## Protein content of wild-type mouse bone marrow cells (rows 1–281 of 2531)

Bone marrow was collected from the femur and tibia of wild-type mice and its cells were lysed whole for label-free proteomics. Bone marrow is the main site of blood cell formation in adults, so it holds developing red cells, granulocytes, lymphocytes and their precursors together with some plasma. These animals were the controls in a study of the Nudix hydrolase NUDT2.

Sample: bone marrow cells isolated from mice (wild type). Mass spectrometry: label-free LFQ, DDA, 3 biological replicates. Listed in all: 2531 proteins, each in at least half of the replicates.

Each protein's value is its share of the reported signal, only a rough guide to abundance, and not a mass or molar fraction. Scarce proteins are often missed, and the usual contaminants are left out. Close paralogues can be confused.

1. Hbb-bs; 28000 ppm
2. H4c1; 25000 ppm
3. Hba-a1; 23000 ppm
4. H2ax; 19000 ppm
5. H1-2; 17000 ppm
6. H3c2; 16000 ppm
7. H2bc4/H2bc9/H2bc14/…; 15000 ppm
8. Actg1; 14000 ppm
9. H1-4; 9300 ppm
10. S100a9; 9300 ppm
11. H2aj; 9200 ppm
12. H1-3; 7800 ppm
13. H1-5; 7800 ppm
14. Tmsb4x; 6100 ppm
15. Ywhaz; 6100 ppm
16. Rps27a/Ubc/Ubb; 6100 ppm
17. Ngp; 6000 ppm
18. Chil3; 5500 ppm
19. S100a8; 4600 ppm
20. Mpo; 4500 ppm
21. Eef1a1; 4400 ppm
22. Hspa8; 4400 ppm
23. Gapdh; 4400 ppm
24. Ppia; 4400 ppm
25. H1-1; 4200 ppm
26. Hsp90ab1; 4000 ppm
27. Ca2; 3900 ppm
28. Tkt; 3800 ppm
29. Rplp2; 3800 ppm
30. Ltf; 3700 ppm
31. Pfn1; 3500 ppm
32. Anxa1; 3300 ppm
33. Prdx2; 3300 ppm
34. Atp5f1a; 3300 ppm
35. Ftl1; 3300 ppm
36. Ldha; 3300 ppm
37. Cfl1; 3200 ppm
38. Pkm; 3200 ppm
39. Eef2; 3100 ppm
40. Ear6; 3000 ppm
41. Prg2; 2900 ppm
42. Lcn2; 2900 ppm
43. Epx; 2800 ppm
44. Rac1/Rac3; 2700 ppm
45. Hmgb2; 2700 ppm
46. Slc25a5; 2600 ppm
47. Lyz2; 2600 ppm
48. Arhgdib; 2600 ppm
49. Mdh2; 2600 ppm
50. Rap1b; 2600 ppm
51. Pcbp1; 2500 ppm
52. Eno1; 2500 ppm
53. Tpm3; 2500 ppm
54. Ncl; 2500 ppm
55. Tuba1b; 2500 ppm
56. Ctsg; 2400 ppm
57. Rpl12; 2400 ppm
58. Tubb4b/Tubb4a; 2400 ppm
59. Coro1a; 2300 ppm
60. Lcp1; 2300 ppm
61. H2az2/H2az1; 2300 ppm
62. Camp; 2300 ppm
63. Ca1; 2300 ppm
64. Myh9; 2300 ppm
65. Elane; 2300 ppm
66. Rps8; 2200 ppm
67. Rps3a; 2200 ppm
68. Prdx5; 2200 ppm
69. Sod1; 2200 ppm
70. Slc4a1; 2200 ppm
71. Calm3/Calm2/Calm1; 2200 ppm
72. Psap; 2200 ppm
73. Actb; 2100 ppm
74. Rpl7a; 2100 ppm
75. Atp5f1b; 2100 ppm
76. Fth1; 2100 ppm
77. Taldo1; 2100 ppm
78. Rpl7; 2000 ppm
79. Txn; 2000 ppm
80. Ddx5; 2000 ppm
81. Rpl4; 1900 ppm
82. Rps5; 1900 ppm
83. Ctsd; 1900 ppm
84. Rps16; 1900 ppm
85. Rac2; 1800 ppm
86. Calr; 1800 ppm
87. Serpinb1a; 1800 ppm
88. Rpsa; 1800 ppm
89. Aqp1; 1800 ppm
90. Rpl13; 1800 ppm
91. Aldoa; 1800 ppm
92. Rpl6; 1700 ppm
93. Hspa5; 1700 ppm
94. Rps2; 1700 ppm
95. Hsp90b1; 1700 ppm
96. Npm1; 1700 ppm
97. Ran; 1700 ppm
98. Hnrnpd; 1700 ppm
99. Rps6; 1700 ppm
100. Rpl5; 1600 ppm
101. Rps9; 1600 ppm
102. Prtn3; 1600 ppm
103. Myl11; 1600 ppm
104. Hnrnpa2b1; 1600 ppm
105. Hmgb1; 1600 ppm
106. Lta4h; 1600 ppm
107. Pglyrp1; 1500 ppm
108. Pgk1; 1500 ppm
109. Rpl18; 1500 ppm
110. Mdh1; 1500 ppm
111. Slc25a3; 1500 ppm
112. Cs; 1500 ppm
113. Rpl27a; 1500 ppm
114. Rps19; 1500 ppm
115. Eef1d; 1500 ppm
116. Sumo2; 1500 ppm
117. Hspd1; 1400 ppm
118. Flna; 1400 ppm
119. Vim; 1400 ppm
120. Rps3; 1400 ppm
121. Arpc4; 1400 ppm
122. Anxa2; 1400 ppm
123. Macroh2a1; 1400 ppm
124. Rpl18a; 1400 ppm
125. Fau; 1400 ppm
126. Rpl10a; 1400 ppm
127. Anxa5; 1400 ppm
128. Myl6; 1400 ppm
129. Rpl31; 1400 ppm
130. Prdx1; 1400 ppm
131. Rps25; 1300 ppm
132. Rps15a; 1300 ppm
133. Pdia3; 1300 ppm
134. Rpl23a; 1300 ppm
135. Gpi; 1300 ppm
136. Tln1; 1300 ppm
137. Hnrnpab; 1300 ppm
138. Nme2; 1300 ppm
139. Ddx39b; 1300 ppm
140. Rack1; 1300 ppm
141. Tmsb10; 1300 ppm
142. Hnrnpu; 1300 ppm
143. Rpl10/Rpl10l; 1300 ppm
144. Cd177; 1300 ppm
145. Dbi; 1200 ppm
146. S100a11; 1200 ppm
147. Hspe1; 1200 ppm
148. Gnb2; 1200 ppm
149. Ckm; 1200 ppm
150. Aldh2; 1200 ppm
151. Rpl24; 1200 ppm
152. Anp32b; 1200 ppm
153. Rpl15; 1200 ppm
154. Tpt1; 1200 ppm
155. Arsb; 1200 ppm
156. Rpl14; 1200 ppm
157. Cct3; 1200 ppm
158. Gstm1; 1200 ppm
159. Rpl26; 1200 ppm
160. Tfrc; 1200 ppm
161. Actn4; 1200 ppm
162. Rpl8; 1200 ppm
163. Lgals1; 1200 ppm
164. Pcna; 1200 ppm
165. Rps14; 1200 ppm
166. Cyb5r3; 1200 ppm
167. Cotl1; 1100 ppm
168. Lmnb1; 1100 ppm
169. Rps18; 1100 ppm
170. Rab11b/Rab11a; 1100 ppm
171. Cap1; 1100 ppm
172. Itgb2; 1100 ppm
173. Blvrb; 1100 ppm
174. Tagln2; 1100 ppm
175. Rps12; 1100 ppm
176. Rpl11; 1100 ppm
177. Eef1b; 1100 ppm
178. Phb1; 1100 ppm
179. Retnlg; 1100 ppm
180. Got2; 1100 ppm
181. Msn; 1100 ppm
182. Lmna; 1100 ppm
183. Rpl28; 1100 ppm
184. Hnrnpk; 1100 ppm
185. Rps13; 1100 ppm
186. Atp2a1; 1100 ppm
187. Ptbp1; 1100 ppm
188. Tmpo; 1100 ppm
189. Hnrnpm; 1100 ppm
190. Vdac1; 1100 ppm
191. Hmbs; 1000 ppm
192. Arhgdia; 1000 ppm
193. Rab5c; 1000 ppm
194. Eif4a1; 1000 ppm
195. Rpl27; 1000 ppm
196. Mif; 1000 ppm
197. Rps4x; 1000 ppm
198. Smc4; 1000 ppm
199. Uba1; 1000 ppm
200. Mmp9; 1000 ppm
201. Rps15; 1000 ppm
202. Vcp; 1000 ppm
203. Psma6; 1000 ppm
204. Pdia6; 990 ppm
205. Pcbp2; 990 ppm
206. Ywhah; 990 ppm
207. Stmn1; 980 ppm
208. Srsf2; 980 ppm
209. Rpl3; 970 ppm
210. Pa2g4; 970 ppm
211. Actr3; 960 ppm
212. Rps20; 960 ppm
213. Vdac2; 960 ppm
214. Anp32a; 950 ppm
215. Rplp1; 940 ppm
216. Arpc5; 940 ppm
217. Ppib; 940 ppm
218. Capza1; 930 ppm
219. Hsp90aa1; 930 ppm
220. Hnrnpa3; 930 ppm
221. Prdx6; 930 ppm
222. Pgd; 920 ppm
223. Rplp0; 910 ppm
224. Cltc; 910 ppm
225. Eef1g; 910 ppm
226. Gnai2; 910 ppm
227. Tpi1; 900 ppm
228. Pnp; 900 ppm
229. Ahsp; 900 ppm
230. Rps7; 890 ppm
231. Pgam1; 880 ppm
232. Ear2; 880 ppm
233. Rpl17; 870 ppm
234. Eif5a; 870 ppm
235. Uqcrc1; 870 ppm
236. Sh3bgrl3; 860 ppm
237. Atp5f1d; 850 ppm, found in 2 of 3
238. Rps11; 850 ppm
239. Tpm1; 850 ppm
240. Rps27l; 850 ppm
241. Ywhae; 840 ppm
242. Pf4; 840 ppm
243. Cct6a; 840 ppm
244. Fermt3; 830 ppm
245. Park7; 830 ppm
246. Cycs; 830 ppm
247. Vcl; 820 ppm
248. P4hb; 820 ppm
249. Ywhab; 820 ppm
250. Mthfd1; 820 ppm
251. Col1a1; 810 ppm
252. Gdi2; 810 ppm
253. Clic1; 800 ppm
254. Actr2; 800 ppm
255. Smarcc2; 800 ppm
256. Ptma; 790 ppm
257. Rpl9; 790 ppm
258. Sri; 790 ppm
259. Cbx3; 790 ppm
260. Lbr; 780 ppm
261. Rps17; 780 ppm
262. Itgam; 770 ppm
263. Rab7a; 770 ppm
264. Sfpq; 770 ppm
265. Cox5a; 760 ppm
266. Cat; 760 ppm
267. Tubb5; 750 ppm
268. Arpc1b; 750 ppm
269. Rps29; 750 ppm
270. Urod; 750 ppm
271. Rps23; 740 ppm
272. Rhog; 730 ppm
273. Cct2; 730 ppm
274. Pabpc1; 730 ppm
275. Ywhag; 730 ppm
276. S100a6; 730 ppm, found in 2 of 3
277. G6pdx; 730 ppm
278. Pygl; 730 ppm
279. Rps26; 730 ppm
280. Cox4i1; 730 ppm
281. Hnrnpf; 720 ppm

Haemoglobin chains and histones lead the list, matching a tissue rich in red cells and densely packed nuclei. Granulocyte granule proteins are prominent, including the neutrophil proteins Ngp, S100-A8/A9, myeloperoxidase, lactotransferrin, lipocalin-2 and Chil3, and the eosinophil proteins Epx, Prg2 and Ear6. Albumin probably reflects marrow plasma.